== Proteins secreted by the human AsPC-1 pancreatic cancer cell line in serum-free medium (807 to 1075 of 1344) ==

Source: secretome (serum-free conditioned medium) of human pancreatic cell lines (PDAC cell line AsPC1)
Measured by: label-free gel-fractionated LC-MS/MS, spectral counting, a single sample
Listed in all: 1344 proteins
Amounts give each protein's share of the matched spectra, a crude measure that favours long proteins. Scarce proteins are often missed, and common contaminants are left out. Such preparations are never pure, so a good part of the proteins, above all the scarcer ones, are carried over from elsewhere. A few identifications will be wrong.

rank	gene	description	abundance (ppm)	annotated in
807	MMP2	72 kDa type IV collagenase	210	secreted and extracellular space
808	DNPEP	Aspartyl aminopeptidase	210	cytoplasm
809	GRB2	Growth factor receptor-bound protein 2	210	nucleus and cytoplasm
810	MFGE8	Lactadherin	210	membrane and secreted
811	UGP2	UTP--glucose-1-phosphate uridylyltransferase	210	cytoplasm
812	PAFAH1B1	Platelet-activating factor acetylhydrolase IB subunit beta	210	cytoplasm and cytoskeleton
813	ILF3	Interleukin enhancer-binding factor 3	210	nucleus and nucleolus
814	APOE	Apolipoprotein E	210	secreted and extracellular space
815	PRSS1	Serine protease 1	210	secreted and extracellular space
816	HNRNPH1	Heterogeneous nuclear ribonucleoprotein H	210	nucleus and nucleoplasm
817	BLMH	Bleomycin hydrolase	210	cytoplasm and cytoplasmic granule
818	SQSTM1	Sequestosome-1	170	cytoplasmic vesicle and autophagosome
819	COPS5	COP9 signalosome complex subunit 5	170	cytoplasm and cytosol
820	RTN4R	Reticulon-4 receptor	170	cell membrane and membrane raft
821	TMEM132A	Transmembrane protein 132A	170	Golgi and endoplasmic reticulum
822	ADA	Adenosine deaminase	170	cell membrane and cell junction
823	CAMK2D	Calcium/calmodulin-dependent protein kinase type II subunit delta	170	cell membrane and sarcolemma
824	CD82	CD82 antigen	170	cell membrane and cytoplasmic vesicle
825	PPIC	Peptidyl-prolyl cis-trans isomerase C	170	cytoplasm
826	NUCKS1	Nuclear ubiquitous casein and cyclin-dependent kinase substrate 1	170	nucleus and chromosome
827	PTBP1	Polypyrimidine tract-binding protein 1	170	nucleus
828	ADH5	Alcohol dehydrogenase class-3	170	cytoplasm
829	NSFL1C	NSFL1 cofactor p47	170	nucleus and Golgi
830	ARPC5	Actin-related protein 2/3 complex subunit 5	170	cytoplasm and cytoskeleton
831	CNTFR	Ciliary neurotrophic factor receptor subunit alpha	170	cell membrane
832	FKBP5	Peptidyl-prolyl cis-trans isomerase FKBP5	170	cytoplasm and nucleus
833	CAST	Calpastatin	170	
834	ARF1/ARF3	ADP-ribosylation factor 1	170	Golgi and synapse
835	DENR	Density-regulated protein	170	cytoplasm
836	ST3GAL1	CMP-N-acetylneuraminate-beta-galactosamide-alpha-2,3-sialyltransferase 1	170	Golgi and secreted
837	CXCL5	C-X-C motif chemokine 5	170	secreted
838	RCC2	Protein RCC2	170	nucleus and nucleolus
839	UBE2K	Ubiquitin-conjugating enzyme E2 K	170	cytoplasm
840	HSP90AB2P	Putative heat shock protein HSP 90-beta 2	170	cytoplasm
841	RPS13	Small ribosomal subunit protein uS15	170	cytoplasm and nucleus
842	TMPO	Lamina-associated polypeptide 2, isoforms beta/gamma	170	nucleus and cytoplasm
843	MINPP1	Multiple inositol polyphosphate phosphatase 1	170	endoplasmic reticulum and secreted
844	PLPBP	Pyridoxal phosphate homeostasis protein	170	
845	RANBP1	Ran-specific GTPase-activating protein	170	
846	QARS1	Glutamine--tRNA ligase	170	cytoplasm and cytosol
847	RGN	Regucalcin	170	cytoplasm
848	PURA	Transcriptional activator protein Pur-alpha	170	nucleus
849	MYDGF	Myeloid-derived growth factor	170	secreted and endoplasmic reticulum
850	SNRPD3	Small nuclear ribonucleoprotein Sm D3	170	cytoplasm and cytosol
851	MANF	Mesencephalic astrocyte-derived neurotrophic factor	170	secreted and endoplasmic reticulum
852	PCOLCE2	Procollagen C-endopeptidase enhancer 2	170	secreted
853	ITGAV	Integrin alpha-V	170	cell membrane and cell junction
854	EIF1AX	Eukaryotic translation initiation factor 1A, X-chromosomal	170	cytoplasm
855	EPHA2	Ephrin type-A receptor 2	170	cell membrane and cell projection
856	TMSB4X	Thymosin beta-4	170	cytoplasm and cytoskeleton
857	RPS25	Small ribosomal subunit protein eS25	170	cytoplasm
858	DTD1	D-aminoacyl-tRNA deacylase 1	170	nucleus and cytoplasm
859	PDCD6	Programmed cell death protein 6	170	endoplasmic reticulum and cytoplasmic vesicle
860	CA2	Carbonic anhydrase 2	170	cytoplasm and cell membrane
861	LYPLA1	Acyl-protein thioesterase 1	170	cytoplasm and cell membrane
862	PLA2G15	Lysosomal phospholipase A and acyltransferase	170	lysosome and secreted
863	LXN	Latexin	170	cytoplasm
864	TES	Testin	170	cytoplasm and cell junction
865	VAT1	Synaptic vesicle membrane protein VAT-1 homolog	170	cytoplasm and mitochondrion
866	CHST3	Carbohydrate sulfotransferase 3	170	Golgi
867	KIF5B/KIF5C/KIF5A	Kinesin-1 heavy chain	170	cytoplasm and cytoskeleton
868	PTGFRN	Prostaglandin F2 receptor negative regulator	170	endoplasmic reticulum and Golgi
869	DDC	Aromatic-L-amino-acid decarboxylase	170	
870	PDGFA	Platelet-derived growth factor subunit A	170	secreted
871	THBS3	Thrombospondin-3	170	
872	EPHB2/EPHB1/EPHA6/…	Ephrin type-B receptor 2	170	cell membrane and cell projection
873	GLO1	Lactoylglutathione lyase	170	
874	SUMF2	Inactive C-alpha-formylglycine-generating enzyme 2	170	endoplasmic reticulum
875	VPS29	Vacuolar protein sorting-associated protein 29	170	cytoplasm and membrane
876	RPL17	Large ribosomal subunit protein uL22	170	cytoplasm
877	H3C15/H3-4/H3-3A/…	Histone H3.2	170	nucleus and chromosome
878	SF3A1	Splicing factor 3A subunit 1	170	nucleus
879	GALNT7	N-acetylgalactosaminyltransferase 7	170	Golgi
880	SEC31A	Protein transport protein Sec31A	170	cytoplasm and cytoplasmic vesicle
881	EDF1	Endothelial differentiation-related factor 1	170	cytoplasm and nucleus
882	MUC1	Mucin-1	170	apical cell membrane and secreted
883	LNPEP	Leucyl-cystinyl aminopeptidase	170	cell membrane and secreted
884	VPS26A	Vacuolar protein sorting-associated protein 26A	170	cytoplasm and endosome membrane
885	COL5A2	Collagen alpha-2(V) chain	170	secreted and extracellular space
886	S100A2	Protein S100-A2	170	
887	EIF2S1	Eukaryotic translation initiation factor 2 subunit 1	170	cytoplasm and stress granule
888	TGFB2	Transforming growth factor beta-2 proprotein	170	secreted and extracellular space
889	COL3A1	Collagen alpha-1(III) chain	170	secreted and extracellular space
890	S100A13	Protein S100-A13	170	cytoplasm and secreted
891	HEBP2	Heme-binding protein 2	170	cytoplasm and mitochondrion
892	BMP7	Bone morphogenetic protein 7	170	secreted
893	TOR1B	Torsin-1B	170	endoplasmic reticulum and nucleus
894	JPT2	Jupiter microtubule associated homolog 2	170	cytoplasm and nucleus
895	PAFAH1B2	Platelet-activating factor acetylhydrolase IB subunit alpha2	170	cytoplasm
896	ACTR1A	Alpha-centractin	170	cytoplasm and cytoskeleton
897	NRCAM	Neuronal cell adhesion molecule	170	cell membrane and cell projection
898	PITHD1	PITH domain-containing protein 1	170	cytoplasm
899	NAPA/NAPB	Alpha-soluble NSF attachment protein	170	cell membrane
900	RAB21	Ras-related protein Rab-21	170	endoplasmic reticulum and Golgi
901	KLKB1/GZMH	Plasma kallikrein	170	secreted
902	ILF2	Interleukin enhancer-binding factor 2	170	nucleus and nucleolus
903	DBNL	Drebrin-like protein	170	cytoplasm and cytoskeleton
904	AREG	Amphiregulin	170	membrane
905	PHPT1	14 kDa phosphohistidine phosphatase	170	cytoplasm
906	GUK1	Guanylate kinase	170	photoreceptor inner segment and cytoplasm
907	F11	Coagulation factor XI	170	secreted
908	HNRNPA3	Heterogeneous nuclear ribonucleoprotein A3	170	nucleus
909	SEC24C	Protein transport protein Sec24C	170	cytoplasmic vesicle and copii-coated vesicle membrane
910	PTPRN2	Receptor-type tyrosine-protein phosphatase N2	170	cytoplasmic vesicle and secretory vesicle membrane
911	AKR1D1	Aldo-keto reductase family 1 member D1	170	cytoplasm
912	PEA15	Astrocytic phosphoprotein PEA-15	170	cytoplasm
913	VNN2	Pantetheine hydrolase VNN2	170	cell membrane
914	TP53I3	Quinone oxidoreductase PIG3	170	
915	S100A8	Protein S100-A8	170	secreted and cytoplasm
916	PRKAR1A/PRKAR1B	cAMP-dependent protein kinase type I-alpha regulatory subunit	170	cell membrane
917	SHROOM3	Protein Shroom3	170	cell junction and adherens junction
918	TPD52	Tumor protein D52	170	
919	CEACAM1	Cell adhesion molecule CEACAM1	170	cell membrane and lateral cell membrane
920	RAB6A/RAB6C	Ras-related protein Rab-6A	170	Golgi and cytoplasmic vesicle
921	RDX	Radixin	170	cell membrane and cytoplasm
922	GCHFR	GTP cyclohydrolase 1 feedback regulatory protein	170	nucleus and cytoplasm
923	NECTIN2	Nectin-2	170	cell membrane
924	LIPA	Lysosomal acid lipase/cholesteryl ester hydrolase	170	lysosome
925	CACNA2D1	Voltage-dependent calcium channel subunit alpha-2/delta-1	170	membrane and cell membrane
926	HNRNPF	Heterogeneous nuclear ribonucleoprotein F	170	nucleus and nucleoplasm
927	ADI1	Acireductone dioxygenase	170	cytoplasm and nucleus
928	SNRPA	U1 small nuclear ribonucleoprotein A	130	nucleus
929	XPOT	Exportin-T	130	nucleus and cytoplasm
930	PTPRG	Receptor-type tyrosine-protein phosphatase gamma	130	membrane
931	NIF3L1/SOHLH2/CCDC169	NIF3-like protein 1	130	cytoplasm and nucleus
932	GART	Trifunctional purine biosynthetic protein adenosine-3	130	
933	EIF4B	Eukaryotic translation initiation factor 4B	130	
934	METRN	Meteorin	130	secreted
935	MIX23	Protein MIX23	130	
936	PITPNB	Phosphatidylinositol transfer protein beta isoform	130	Golgi and endoplasmic reticulum
937	STX7	Syntaxin-7	130	early endosome membrane
938	MST1/MST1L	Hepatocyte growth factor-like protein	130	secreted
939	EDN1	Endothelin-1	130	secreted
940	NECTIN1	Nectin-1	130	cell membrane and cell junction
941	SEPTIN11	Septin-11	130	cytoplasm and cytoskeleton
942	IDE	Insulin-degrading enzyme	130	cytoplasm and cytosol
943	ADAM15	Disintegrin and metalloproteinase domain-containing protein 15	130	endomembrane system and cell junction
944	EIF3F	Eukaryotic translation initiation factor 3 subunit F	130	cytoplasm
945	FGL1	Fibrinogen-like protein 1	130	secreted
946	GPRC5A	Retinoic acid-induced protein 3	130	cell membrane and cytoplasmic vesicle membrane
947	LACTB2	Endoribonuclease LACTB2	130	mitochondrion
948	RARS1	Arginine--tRNA ligase, cytoplasmic	130	cytoplasm and cytosol
949	CS	Citrate synthase, mitochondrial	130	mitochondrion
950	G3BP1	Ras GTPase-activating protein-binding protein 1	130	cytoplasm and cytosol
951	DLD	Dihydrolipoyl dehydrogenase, mitochondrial	130	mitochondrion and nucleus
952	PTPA	Serine/threonine-protein phosphatase 2A activator	130	cytoplasm and nucleus
953	RAB14	Ras-related protein Rab-14	130	recycling endosome and early endosome membrane
954	TMBIM1	Protein lifeguard 3	130	membrane and lysosome
955	CSNK2B	Casein kinase II subunit beta	130	nucleus
956	ANXA11	Annexin A11	130	cytoplasm and melanosome
957	ENDOD1	Endonuclease domain-containing 1 protein	130	secreted
958	PRPF19	Pre-mRNA-processing factor 19	130	nucleus and nucleoplasm
959	ARHGAP18	Rho GTPase-activating protein 18	130	cytoplasm
960	GUSB	Beta-glucuronidase	130	lysosome
961	FDPS	Farnesyl pyrophosphate synthase	130	cytoplasm
962	RAB5C	Ras-related protein Rab-5C	130	cell membrane and early endosome membrane
963	PCBP2/PCBP3	Poly(rC)-binding protein 2	130	nucleus and cytoplasm
964	ECH1	Delta(3,5)-Delta(2,4)-dienoyl-CoA isomerase, mitochondrial	130	mitochondrion and peroxisome
965	NT5C3A	Cytosolic 5'-nucleotidase 3A	130	cytoplasm and endoplasmic reticulum
966	ALDOB	Fructose-bisphosphate aldolase B	130	cytoplasm and cytosol
967	TMSB10	Thymosin beta-10	130	cytoplasm and cytoskeleton
968	AKR1B1	Aldo-keto reductase family 1 member B1	130	cytoplasm
969	VASN	Vasorin	130	membrane and secreted
970	RALA	Ras-related protein Ral-A	130	cell membrane and cleavage furrow
971	NUDC	Nuclear migration protein nudC	130	cytoplasm and cytoskeleton
972	PMM2	Phosphomannomutase 2	130	cytoplasm
973	PSMB9	Proteasome subunit beta type-9	130	cytoplasm and nucleus
974	SSBP1	Single-stranded DNA-binding protein, mitochondrial	130	mitochondrion
975	INPP1	Inositol polyphosphate 1-phosphatase	130	
976	DIAPH1/MYO18B	Protein diaphanous homolog 1	130	cell membrane and cell projection
977	PIN4	Peptidyl-prolyl cis-trans isomerase NIMA-interacting 4	130	nucleus and nucleolus
978	NUDT21	Cleavage and polyadenylation specificity factor subunit 5	130	nucleus and cytoplasm
979	GLRX	Glutaredoxin-1	130	cytoplasm
980	S100A9	Protein S100-A9	130	secreted and cytoplasm
981	RPIA	Ribose-5-phosphate isomerase	130	
982	MSRA	Mitochondrial peptide methionine sulfoxide reductase	130	mitochondrion and cytoplasm
983	ELOC	Elongin-C	130	nucleus
984	ECHS1	Enoyl-CoA hydratase, mitochondrial	130	mitochondrion
985	NAP1L1	Nucleosome assembly protein 1-like 1	130	nucleus and melanosome
986	PABPC1/PABPC3/PABPC1L/…	Polyadenylate-binding protein 1	130	cytoplasm and stress granule
987	CSF1	Macrophage colony-stimulating factor 1	130	cell membrane and secreted
988	SUMO1	Small ubiquitin-related modifier 1	130	nucleus and cytoplasm
989	CD14	Monocyte differentiation antigen CD14	130	cell membrane and secreted
990	TIMP4	Metalloproteinase inhibitor 4	130	secreted
991	NASP	Nuclear autoantigenic sperm protein	130	cytoplasm and nucleus
992	PAICS	Bifunctional phosphoribosylaminoimidazole carboxylase/phosphoribosylaminoimidazole succinocarboxamide synthetase	130	
993	LAMP1	Lysosome-associated membrane glycoprotein 1	130	lysosome and endosome membrane
994	MARS1	Methionine--tRNA ligase, cytoplasmic	130	cytoplasm and cytosol
995	ROCK2	Rho-associated protein kinase 2	130	cytoplasm and cell membrane
996	ATP6V1C1/ATP6V1C2	V-type proton ATPase subunit C 1	130	cytoplasmic vesicle and secretory vesicle
997	NTN4	Netrin-4	130	secreted and extracellular space
998	FAM20C/FAM20A	Extracellular serine/threonine protein kinase FAM20C	130	Golgi and secreted
999	CTSV	Cathepsin L2	130	lysosome
1000	RPS27	Small ribosomal subunit protein eS27	130	cytoplasm and nucleus
1001	RUVBL2	RuvB-like 2	130	nucleus and nucleoplasm
1002	PPIL1	Peptidyl-prolyl cis-trans isomerase-like 1	130	nucleus
1003	GALE	UDP-glucose 4-epimerase	130	
1004	VAPB	Vesicle-associated membrane protein-associated protein B/C	130	endoplasmic reticulum
1005	GALNT4	Polypeptide N-acetylgalactosaminyltransferase 4	130	Golgi
1006	NIBAN2	Protein Niban 2	130	cytoplasm and cytosol
1007	USP7	Ubiquitin carboxyl-terminal hydrolase 7	130	nucleus and cytoplasm
1008	ARMT1	Damage-control phosphatase ARMT1	130	
1009	NME3	Nucleoside diphosphate kinase 3	130	mitochondrion and cytoplasm
1010	SNRPN/SNRPB	Small nuclear ribonucleoprotein-associated protein N	130	nucleus
1011	TPR	Nucleoprotein TPR	130	nucleus and nuclear pore complex
1012	PREP	Prolyl endopeptidase	130	cytoplasm
1013	PYCARD	Apoptosis-associated speck-like protein containing a CARD	130	cytoplasm and inflammasome
1014	CRK	Adapter molecule crk	130	cytoplasm and cell membrane
1015	THSD4	Thrombospondin type-1 domain-containing protein 4	130	secreted and extracellular space
1016	SERPINI1	Neuroserpin	130	secreted and cytoplasmic vesicle
1017	DMBT1	Scavenger receptor cysteine-rich domain-containing protein DMBT1	130	secreted
1018	HNRNPR	Heterogeneous nuclear ribonucleoprotein R	130	nucleus and microsome
1019	TSG101	Tumor susceptibility gene 101 protein	130	cytoplasm and early endosome membrane
1020	SMS	Spermine synthase	130	
1021	SF1	Splicing factor 1	130	nucleus
1022	ALDH1A1	Aldehyde dehydrogenase 1A1	130	cytoplasm and cytosol
1023	AHSA1	Activator of 90 kDa heat shock protein ATPase homolog 1	130	cytoplasm and cytosol
1024	AIMP1	Aminoacyl tRNA synthase complex-interacting multifunctional protein 1	130	nucleus and cytoplasm
1025	UPP1	Uridine phosphorylase 1	130	
1026	GCLC	Glutamate--cysteine ligase catalytic subunit	130	
1027	COL2A1	Collagen alpha-1(II) chain	130	secreted and extracellular space
1028	RPL14	Large ribosomal subunit protein eL14	130	cytoplasm
1029	XYLT2	Xylosyltransferase 2	130	Golgi and secreted
1030	EPB41L1	Band 4.1-like protein 1	130	cytoplasm and cytoskeleton
1031	SYNCRIP	Heterogeneous nuclear ribonucleoprotein Q	130	cytoplasm and microsome
1032	SF3B3	Splicing factor 3B subunit 3	130	nucleus
1033	NUDT4	Diphosphoinositol polyphosphate phosphohydrolase 2	130	cytoplasm
1034	UBA2	SUMO-activating enzyme subunit 2	130	cytoplasm and nucleus
1035	PURB/PURG	Transcriptional regulator protein Pur-beta	130	nucleus
1036	RPL18A	Large ribosomal subunit protein eL20	130	cytoplasm
1037	EIF3H	Eukaryotic translation initiation factor 3 subunit H	130	cytoplasm
1038	MUC13	Mucin-13	130	cell membrane and apical cell membrane
1039	TCP1	T-complex protein 1 subunit alpha	130	cytoplasm and cytosol
1040	SNRPE	Small nuclear ribonucleoprotein E	130	cytoplasm and cytosol
1041	PDE5A	cGMP-specific 3',5'-cyclic phosphodiesterase	130	
1042	NIT1	Deaminated glutathione amidase	130	mitochondrion and cytoplasm
1043	ACP1	Low molecular weight phosphotyrosine protein phosphatase	130	cytoplasm
1044	VPS37B	Vacuolar protein sorting-associated protein 37B	130	late endosome membrane
1045	PFDN2	Prefoldin subunit 2	130	nucleus and cytoplasm
1046	ECE1	Endothelin-converting enzyme 1	130	cell membrane
1047	KIAA0319L	Dyslexia-associated protein KIAA0319-like protein	130	cytoplasmic granule membrane and Golgi
1048	CLDN4/CLDN9/CLDN6	Claudin-4	130	cell junction and tight junction
1049	ESD	S-formylglutathione hydrolase	130	cytoplasm and cytoplasmic vesicle
1050	DPP9	Dipeptidyl peptidase 9	130	cytoplasm and cytosol
1051	NAAA	N-acylethanolamine-hydrolyzing acid amidase	130	lysosome and membrane
1052	RAP1B/RAP1BL	Ras-related protein Rap-1b	130	cell membrane and cytoplasm
1053	PFDN5	Prefoldin subunit 5	130	nucleus and cytoplasm
1054	EFEMP1	EGF-containing fibulin-like extracellular matrix protein 1	130	secreted and extracellular space
1055	SDCBP2	Syntenin-2	130	cytoplasm and nucleus
1056	PITPNA	Phosphatidylinositol transfer protein alpha isoform	130	cytoplasm and nucleus
1057	MLEC	Malectin	130	endoplasmic reticulum
1058	AAMDC	Mth938 domain-containing protein	130	cytoplasm
1059	PPIL3	Peptidyl-prolyl cis-trans isomerase-like 3	130	
1060	DYNLL1	Dynein light chain 1, cytoplasmic	130	cytoplasm and cytoskeleton
1061	SUMO2	Small ubiquitin-related modifier 2	130	nucleus and pml body
1062	CEMIP	Cell migration-inducing and hyaluronan-binding protein	130	nucleus and cytoplasm
1063	CCDC25	Coiled-coil domain-containing protein 25	130	cell membrane and endomembrane system
1064	MEP1A	Meprin A subunit alpha	130	membrane
1065	PSMD13	26S proteasome non-ATPase regulatory subunit 13	130	
1066	NT5C	5'(3')-deoxyribonucleotidase, cytosolic type	130	cytoplasm
1067	MELTF	Melanotransferrin	130	cell membrane
1068	SOD2	Superoxide dismutase [Mn], mitochondrial	130	mitochondrion
1069	P3H1	Prolyl 3-hydroxylase 1	130	endoplasmic reticulum and secreted
1070	FAHD1	Oxaloacetate tautomerase FAHD1, mitochondrial	130	mitochondrion and cytoplasm
1071	CAPZA2	F-actin-capping protein subunit alpha-2	130	
1072	PON2	Serum paraoxonase/arylesterase 2	130	membrane
1073	C1QTNF1	Complement C1q tumor necrosis factor-related protein 1	130	secreted
1074	LAMP2	Lysosome-associated membrane glycoprotein 2	130	lysosome and endosome membrane
1075	CDH6	Cadherin-6	130	cell membrane